# Gallus gallus TAGLN2 – Transgelin [A0A8V1ALH2]

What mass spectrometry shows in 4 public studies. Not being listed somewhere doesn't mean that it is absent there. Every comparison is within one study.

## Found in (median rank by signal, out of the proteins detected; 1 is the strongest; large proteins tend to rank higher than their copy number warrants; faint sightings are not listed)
- embryonic fibroblasts | rank 170 of 2300 (1 study)
- brain | rank 520 of 6300 (1 study)
- liver | rank 590 of 5300 (1 study)
- breast muscle | rank 240 of 400 (1 study)